AVIL – Advillin in Sus scrofa

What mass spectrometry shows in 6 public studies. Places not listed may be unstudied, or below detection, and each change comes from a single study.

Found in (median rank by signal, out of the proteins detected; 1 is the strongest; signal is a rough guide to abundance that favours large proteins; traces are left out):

blood plasma  no. 340 of 1000 (1 study)
lung  no. 700 of 2800 (2 studies, 620 to 780)
kidney  no. 2100 of 3300 (1 study)
lung  no. 4300 of 6100 (1 study)
pancreatic ductal organoids  no. 5300 of 8300 (1 study)